**SEPHS1 selenide, water dikinase in Macaca fascicularis**

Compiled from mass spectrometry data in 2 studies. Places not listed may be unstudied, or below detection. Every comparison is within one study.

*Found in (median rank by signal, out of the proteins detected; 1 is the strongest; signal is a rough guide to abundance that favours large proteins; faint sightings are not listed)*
* liver	rank 1800 of 4300 (1 study)
* spinal cord	rank 3200 of 5200 (1 study)
* cerebral cortex	rank 3700 of 5300 (1 study)